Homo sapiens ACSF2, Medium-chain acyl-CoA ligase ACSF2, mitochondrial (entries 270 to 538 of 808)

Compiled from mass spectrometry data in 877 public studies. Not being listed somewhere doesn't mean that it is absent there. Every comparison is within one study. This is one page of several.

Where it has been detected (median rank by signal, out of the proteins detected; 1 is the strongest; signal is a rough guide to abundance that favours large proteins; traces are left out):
• SET-2 cells; rank 2300 of 5900 (1 study)
• esophagus; rank 2300 of 5800 (3 studies, 1200 to 3200)
• glioblastoma stem cells; rank 1500 of 2500 (1 study)
• sonicate fluid; rank 1600 of 2700 (1 study)
• lung; rank 2000 of 4700 (7 studies, 990 to 2500)
• HBEC3-KT cells; rank 2000 of 4600 (1 study)
• melanoma; rank 2600 of 7300 (3 studies, 2200 to 4800)
• liver metastasis; rank 2500 of 7000 (1 study)
• lung microvascular endothelial cells; rank 2000 of 4600 (1 study)
• prostate cancer organoids; rank 2500 of 7100 (1 study)
• fibroblasts (Homo sapiens with Human betaherpesvirus 5); rank 2500 of 6900 (1 study)
• MCF7-TR cells; rank 1700 of 3100 (1 study)
• HCCLM3 cells; rank 2300 of 5800 (1 study)
• Huh7 cells (Homo sapiens with Severe acute respiratory syndrome coronavirus 2); rank 2300 of 5900 (2 studies, 1800 to 2900)
• SaOS-2 cells; rank 2600 of 7000 (1 study)
• iPSC-derived midbrain dopaminergic neurons; rank 2500 of 6800 (2 studies, 700 to 4300)
• organotypic epidermis; rank 2500 of 6700 (1 study)
• HFFF2 cells (Homo sapiens with Human betaherpesvirus 5); rank 2500 of 6800 (1 study)
• macrophages; rank 1900 of 3600 (2 studies, 1600 to 2200)
• intestine; rank 1600 of 2600 (1 study)
• CaOV3 cells; rank 2200 of 5000 (1 study)
• PSN1 cells; rank 3000 of 8900 (1 study)
• pancreatic tumor; rank 2900 of 8200 (2 studies, 2600 to 3100)
• LPS141 cells; rank 2600 of 6600 (1 study)
• cancer-associated fibroblasts; rank 2600 of 6700 (2 studies, 2300 to 2800)
• Hep3B2.1-7 cells; rank 2600 of 6600 (1 study)
• osteoblasts; rank 2700 of 7100 (1 study)
• BxPC-3 cells; rank 1800 of 3400 (2 studies)
• A549 cells (Homo sapiens with Simian adenovirus Y25 with Severe acute respiratory syndrome coronavirus 2); rank 2600 of 6400 (1 study)
• HMy2.C1R cells; rank 2800 of 7700 (1 study)
• AML cells; rank 2500 of 6000 (3 studies, 1800 to 4500)
• Mono-Mac-6 cells; rank 2500 of 6000 (1 study)
• keratinocytes; rank 2100 of 4300 (3 studies, 1600 to 3000)
• HMC3 cells; rank 2900 of 8100 (2 studies, 2500 to 3400)
• PNT1A cells; rank 2400 of 5300 (1 study)
• kidney organoids; rank 2000 of 3800 (2 studies, 1900 to 2200)
• blood outgrowth endothelial cells; rank 3000 of 8300 (1 study)
• pancreatic tumor epithelium; rank 1800 of 3200 (1 study)
• T24 cells; rank 2900 of 7700 (2 studies)
• induced neurons; rank 2700 of 6700 (4 studies, 880 to 3200)
• skin organoid epidermis; rank 2800 of 7100 (1 study)
• GSC456 glioblastoma stem cells; rank 2700 of 7000 (1 study)
• subcutaneous adipose tissue; rank 2100 of 3900 (3 studies, 680 to 2400)
• lung tumor; rank 2300 of 4700 (5 studies, 1500 to 2400)
• ABC-1 cells; rank 1900 of 3300 (1 study)
• Jurkat cells; rank 2700 of 6700 (12 studies, middle half 2300 to 3200)
• A549 cells (Homo sapiens with Human adenovirus C serotype 5); rank 2500 of 5600 (1 study)
• colorectal adenoma; rank 2400 of 5200 (2 studies, 2000 to 2800)
• WI-38 cells; rank 1700 of 2500 (1 study)
• OCI-AML2 cells; rank 2200 of 4400 (1 study)
• cultured cancer cells; rank 3000 of 8300 (1 study)
• OKF6/TERT1 cells; rank 2100 of 4100 (1 study)
• LS174T cells; rank 2300 of 4700 (2 studies, 2000 to 2600)
• dermal fibroblasts; rank 2600 of 6200 (4 studies, 920 to 3800)
• epidermis; rank 1700 of 2600 (1 study)
• jejunal enteroids; rank 2800 of 6700 (1 study)
• iPSC-derived astrocytes; rank 2800 of 6800 (4 studies, 1700 to 4300)
• BT-549 cells; rank 2800 of 7000 (3 studies, 1900 to 2900)
• SW1990 cells; rank 2800 of 7000 (1 study)
• PEER cells; rank 2000 of 3400 (1 study)
• glioblastoma primary cells; rank 1900 of 3200 (1 study)
• small airway; rank 1700 of 2600 (1 study)
• cytotrophoblast progenitor cells; rank 1800 of 2900 (1 study)
• MOLT-4 cells; rank 2600 of 5600 (2 studies, 1700 to 3400)
• U-87 MG cells; rank 2500 of 5200 (4 studies, 1300 to 3600)
• cerebral cortex; rank 2700 of 6200 (2 studies, 1900 to 3500)
• peripheral blood mononuclear cells; rank 2700 of 5900 (3 studies, 1100 to 3300)
• olfactory bulb; rank 1800 of 2700 (1 study)
• coronary artery smooth muscle cells; rank 2100 of 3700 (2 studies, 1800 to 2400)
• D283 Med cells; rank 3400 of 9600 (1 study)
• HPNE cells; rank 2500 of 4900 (1 study)
• NCI-H660 cells; rank 3400 of 9500 (1 study)
• LOUCY cells; rank 2100 of 3600 (1 study)
• cortical organoids; rank 2600 of 5400 (2 studies, 1800 to 3300)
• SGBS preadipocytes; rank 1800 of 2600 (1 study)
• DKFZ-BT66 cells; rank 2600 of 5700 (1 study)
• fibroblasts; rank 3000 of 7300 (3 studies, 2500 to 4100)
• intermediate monocytes; rank 2200 of 4100 (1 study)
• brain; rank 2500 of 5100 (1 study)
• white matter; rank 2500 of 5200 (2 studies, 2000 to 3100)
• A549 cells; rank 2900 of 6900 (21 studies, middle half 2200 to 3400)
• tumor pericytes; rank 2600 of 5600 (1 study)
• OVSAHO cells; rank 2500 of 5000 (1 study)
• KG-1a cells; rank 2700 of 6000 (1 study)
• SNU-423 cells; rank 2900 of 6600 (1 study)
• adipose tissue mast cells; rank 1900 of 3000 (1 study)
• lung adenocarcinoma cells; rank 3000 of 7100 (2 studies, 2800 to 3200)
• neural progenitor cells; rank 2700 of 5700 (3 studies, 1300 to 3000)
• bladder cancer cell lines; rank 2500 of 4900 (1 study)
• RC-K8 cells; rank 3200 of 7800 (1 study)
• diffuse intrinsic pontine glioma cells; rank 2100 of 3300 (1 study)
• 3D bone model; rank 2100 of 3300 (1 study)
• Ramos cells; rank 2900 of 6700 (2 studies, 2300 to 3600)
• RS4;11 cells; rank 2700 of 5800 (1 study)
• H1299 cells; rank 3100 of 7300 (3 studies, 1900 to 4800)
• embryoid bodies; rank 3500 of 9500 (1 study)
• temporal artery; rank 2300 of 4200 (1 study)
• HFFF2 cells; rank 2900 of 6700 (1 study)
• HGEK-16 gingival keratinocytes (Homo sapiens with Aggregatibacter actinomycetemcomitans); rank 2100 of 3300 (1 study)
• RH36 cells; rank 2400 of 4300 (1 study)
• IMR-90 cells; rank 3100 of 7500 (1 study)
• brain organoids (Homo sapiens with Oropouche virus); rank 2600 of 5200 (1 study)
• H4 cells; rank 2600 of 5100 (1 study)
• iPSC-derived astrocytes (Homo sapiens with JC polyomavirus); rank 3200 of 7600 (1 study)
• mesenchymal stem cells; rank 3000 of 6800 (3 studies, 1300 to 3200)
• KBM-7 cells; rank 3200 of 7500 (1 study)
• iPSC-derived dopaminergic neurons; rank 3400 of 8800 (1 study)
• exocrine pancreas parenchyma; rank 2800 of 5900 (1 study)
• LS1034 cells; rank 3300 of 7900 (1 study)
• hepatocyte-like cells; rank 2100 of 3300 (1 study)
• MUTZ-3 cells; rank 2400 of 4200 (1 study)
• germinal vesicle oocytes; rank 2900 of 6000 (1 study)
• SKOV3-IP1 cells; rank 3000 of 6300 (1 study)
• neuroepithelial stem cells; rank 2100 of 3200 (1 study)
• HMEC-1 cells; rank 2200 of 3300 (1 study)
• 293T cells; rank 3300 of 7600 (1 study)
• skin mast cells; rank 2000 of 2900 (1 study)
• NB4 cells; rank 2600 of 4900 (2 studies, 1500 to 3800)
• bone marrow mesenchymal stromal cells; rank 2600 of 4800 (2 studies, 2500 to 2800)
• HaCaT cells; rank 3300 of 7500 (4 studies, 2100 to 3600)
• BeWo b30 cells; rank 2400 of 4000 (1 study)
• OVCAR-8 cells; rank 3100 of 6300 (2 studies, 2600 to 3500)
• 293T cells (Homo sapiens with Severe acute respiratory syndrome coronavirus 2); rank 3400 of 7600 (1 study)
• Ishikawa cells; rank 3200 of 6800 (1 study)
• HFFF-TERT fibroblasts; rank 3200 of 6900 (2 studies, 3100 to 3300)
• embryonic stem cells; rank 3700 of 9000 (3 studies, 3000 to 4200)
• KYSE-270 cells; rank 3500 of 8300 (1 study)
• NCI-H929 cells; rank 3600 of 8500 (1 study)
• rectal cancer; rank 2500 of 4000 (1 study)
• T-ALL cells; rank 3400 of 7500 (1 study)
• glioblastoma cells; rank 3100 of 6400 (5 studies, 1600 to 4300)
• substantia nigra; rank 2800 of 5000 (2 studies, 2500 to 3000)
• brainstem; rank 2500 of 4000 (1 study)
• cardiac fibroblasts; rank 2200 of 3200 (2 studies, 1700 to 2700)
• A1847 cells; rank 2600 of 4400 (1 study)
• hippocampus; rank 2500 of 4200 (3 studies, 2200 to 3300)
• myotubes; rank 2700 of 4800 (1 study)
• NCI-H2030 cells; rank 3100 of 6200 (1 study)
• pancreatic neuroendocrine neoplasm; rank 3300 of 7000 (1 study)
• HGEK-16 gingival keratinocytes (Homo sapiens with Aggregatibacter aphrophilus); rank 2300 of 3300 (1 study)
• Flp-In T-REx 293 cells; rank 3600 of 8300 (1 study)
• HUVEC; rank 3600 of 8500 (3 studies, 3000 to 5100)
• U2OS cells; rank 3200 of 6500 (12 studies, middle half 2500 to 3900)
• EA.hy926 cells; rank 3500 of 7900 (2 studies, 2800 to 4200)
• GAMG cells; rank 3200 of 6600 (1 study)
• SH-SY5Y cells; rank 3700 of 8600 (8 studies, middle half 2900 to 4200)
• SW480 cells; rank 3300 of 6900 (5 studies, 2400 to 4100)
• C-28/I2 cells; rank 2500 of 3800 (1 study)
• SK-HEP-1 cells; rank 2400 of 3600 (1 study)
• UT-7 cells; rank 3100 of 5900 (1 study)
• carotid atherosclerotic plaque; rank 2700 of 4400 (1 study)
• DAOY cells; rank 3400 of 7000 (1 study)
• HaCaT cells (Homo sapiens with Human alphaherpesvirus 1); rank 3300 of 6600 (1 study)
• hepatic stellate cells; rank 3200 of 6400 (1 study)
• perirhinal cortex; rank 2800 of 4900 (1 study)
• lymphoma cell lines; rank 3800 of 9100 (1 study)
• HEK293 cells; rank 3400 of 7100 (26 studies, middle half 2800 to 4500)
• A549 cells (Homo sapiens with Influenza B virus); rank 3000 of 5300 (1 study)
• COR-L24 cells; rank 3700 of 8500 (1 study)
• HEK293T cells; rank 3300 of 6400 (19 studies, middle half 2400 to 4500)
• EBC-1 cells; rank 3400 of 7100 (1 study)
• cardiac endothelial cells; rank 3800 of 8400 (1 study)
• Burkitt lymphoma tumor; rank 2900 of 4900 (1 study)
• SK-OV-3 cells; rank 2900 of 4900 (2 studies, 2800 to 3000)
• differentiated neural progenitor cells; rank 3200 of 5900 (1 study)
• MM6 cells; rank 3200 of 5900 (1 study)
• kidney endothelial cells; rank 3800 of 8500 (1 study)
• MM.1S cells; rank 3300 of 6400 (4 studies, 2300 to 4300)
• BT40 cells; rank 2800 of 4600 (1 study)
• K029A cells; rank 3400 of 6600 (1 study)
• RCC4 cells; rank 3300 of 6300 (1 study)
• tonsil; rank 2900 of 5000 (1 study)
• 1321N1 cells; rank 4400 of 11000 (1 study)
• T2 cells; rank 2900 of 4700 (1 study)
• skin fibroblasts; rank 2900 of 4900 (4 studies, 1800 to 4200)
• HFFF-TERT fibroblasts (Homo sapiens with Vaccinia virus); rank 3500 of 6900 (2 studies, 3300 to 3700)
• JeKo-1 cells; rank 3100 of 5500 (1 study)
• KG-1 cells; rank 3300 of 6000 (1 study)
• tumor-associated macrophages; rank 2900 of 4700 (2 studies, 1600 to 4200)
• HSMM-C3 cells; rank 2700 of 4100 (1 study)
• nasal mucosa; rank 2700 of 4000 (1 study)
• anterior lens capsule; rank 3200 of 5500 (1 study)
• Hs 578T cells; rank 3300 of 5800 (1 study)
• A549-hACE2 cells; rank 3500 of 6700 (1 study)
• endothelial colony forming cells; rank 3900 of 8300 (1 study)
• RD cells; rank 3800 of 7700 (2 studies, 3300 to 4300)
• dermal microvascular endothelial cells; rank 3500 of 6500 (1 study)
• A549-hACE2 cells (Homo sapiens with Severe acute respiratory syndrome coronavirus 2); rank 3600 of 6700 (1 study)
• OV231 cells; rank 3700 of 7200 (1 study)
• hESC-derived organoids; rank 3700 of 7200 (1 study)
• RPMI-8226 cells; rank 3500 of 6200 (2 studies, 3000 to 3900)
• A375 cells; rank 4000 of 8100 (3 studies, 2000 to 4400)
• LNCaP cells; rank 3600 of 6600 (3 studies, 2900 to 5200)
• 2-cell embryo; rank 3500 of 6100 (1 study)
• DLD-1 cells; rank 3700 of 6600 (5 studies, 1100 to 4500)
• 22Rv1 cells; rank 3700 of 6700 (3 studies, 1900 to 4700)
• liver endothelial cells; rank 4200 of 8400 (1 study)
• KM12C cells; rank 3700 of 6800 (1 study)
• CD4+ CAR-T cells; rank 3300 of 5100 (1 study)
• double-positive cells; rank 3500 of 5800 (1 study)
• articular chondrocytes; rank 3900 of 7200 (1 study)
• lung endothelial cells; rank 4200 of 8500 (1 study)
• neural stem cells; rank 4200 of 8400 (2 studies, 3700 to 4800)
• head and neck squamous cell carcinoma tumor; rank 4400 of 9200 (1 study)
• SNU-387 cells; rank 3700 of 6300 (2 studies, 2100 to 5300)
• prostate cancer cells; rank 4200 of 8400 (2 studies, 3200 to 5300)
• CD8+ CAR-T cells; rank 3700 of 6400 (1 study)
• THP-1 macrophages; rank 3500 of 5500 (5 studies, 2400 to 4500)
• trophectoderm-like cells; rank 4300 of 8600 (1 study)
• SK-N-BE(2) cells; rank 4100 of 7600 (1 study)
• HT-1080 cells; rank 4200 of 8200 (3 studies, 2800 to 5000)
• memory T cells; rank 3500 of 5500 (1 study)
• CD4+ T cells; rank 4100 of 7700 (2 studies, 4100 to 4200)
• telencephalic organoids; rank 3600 of 5900 (1 study)
• DKFZ-BT40 cells; rank 3500 of 5600 (1 study)
• fibroblasts (Homo sapiens with Murine respirovirus); rank 4000 of 7300 (1 study)
• neurons; rank 3600 of 5800 (1 study)
• SEM cells; rank 4300 of 8100 (1 study)
• SNU-C5 cells (Homo sapiens with Escherichia coli); rank 4500 of 9100 (1 study)
• U251 cells; rank 3900 of 6600 (2 studies, 3100 to 4700)
• Panc-1 cells; rank 3900 of 6800 (4 studies, 2700 to 6000)
• LP-1 cells; rank 4300 of 8100 (1 study)
• NIH:OVCAR-3 cells; rank 3400 of 4900 (1 study)
• RKO cells; rank 3900 of 6600 (4 studies, 3000 to 4300)
• sperm; rank 4000 of 6800 (2 studies, 3300 to 4700)
• temporal cortex; rank 3500 of 5300 (1 study)
• HCT116 cells; rank 4100 of 7000 (6 studies, 3600 to 5400)
• umbilical vein endothelial cells; rank 3900 of 6200 (2 studies, 3700 to 4000)
• SNU-C5 cells; rank 4400 of 8000 (1 study)
• KM12L4a cells; rank 3700 of 5600 (1 study)
• brain endothelial cells; rank 4600 of 8500 (1 study)
• K562 cells; rank 4300 of 7700 (8 studies, middle half 3100 to 4900)
• pluripotent stem cells; rank 3700 of 5600 (1 study)
• A2780 cells; rank 4300 of 7300 (3 studies, 3400 to 4500)
• WM239A cells; rank 4200 of 7200 (1 study)
• QBI-293 cells; rank 4200 of 7000 (1 study)
• 1BR3-hTERT cells; rank 4300 of 7400 (1 study)
• colon cancer cells; rank 4000 of 6100 (1 study)
• THP-1 macrophages (Homo sapiens with Vaccinia virus); rank 4300 of 7200 (1 study)
• MOLM-13 cells; rank 4500 of 7600 (2 studies, 4100 to 4800)
• JJN-3 cells; rank 4700 of 8400 (1 study)
• Ewing sarcoma xenograft tumors (Homo sapiens with Mus musculus); rank 3800 of 5600 (1 study)
• naive T cells; rank 3800 of 5400 (1 study)
• bone marrow mesenchymal stem cells; rank 4400 of 7100 (1 study)
• MV4-11 cells; rank 4400 of 7000 (4 studies, 3500 to 4600)
• osteosarcoma cells; rank 4400 of 7100 (1 study)
• induced pluripotent stem cells; rank 4700 of 8000 (6 studies, 4000 to 6100)
• Merkel cell carcinoma xenograft tumor (Homo sapiens with Mus musculus); rank 5500 of 11000 (1 study)
• SKM-1 cells; rank 4100 of 6000 (1 study)
• MEL202 R625G-DEG cells; rank 4800 of 7900 (1 study)
• foreskin fibroblasts; rank 4600 of 7200 (1 study)
• exocrine pancreas; rank 4500 of 6700 (1 study)
• SK-MEL-2 cells; rank 4500 of 6600 (1 study)
• giant cell tumor of bone cells; rank 4700 of 7000 (1 study)
• aortic endothelial cells; rank 5200 of 8600 (1 study)
• glioma stem cells; rank 4800 of 7000 (3 studies, 2500 to 5700)
• T-REx-293 cells; rank 5500 of 8900 (1 study)
• HAP1 cells; rank 5400 of 8600 (3 studies, 4600 to 5600)
• MD55A3 cells; rank 5200 of 7700 (1 study)
• SW1463 cells; rank 5500 of 8600 (1 study)
• cholangiocytes; rank 5100 of 7500 (1 study)
• SK-MEL-147 cells; rank 5400 of 8000 (1 study)
• KCNR cells; rank 5600 of 8700 (1 study)
• NCI-H1975 cells; rank 5400 of 7900 (1 study)
• OPM-2 cells; rank 5500 of 8100 (1 study)
• MAST109 cells; rank 5800 of 8700 (1 study)
• Mast97 cells; rank 6100 of 8700 (1 study)

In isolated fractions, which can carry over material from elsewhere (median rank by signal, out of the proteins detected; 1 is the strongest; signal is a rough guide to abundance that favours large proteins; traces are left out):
• kidney tubulointerstitium, extracellular matrix-enriched fraction; rank 54 of 1500 (1 study)
• adipocytes, mitochondria; rank 71 of 2000 (1 study)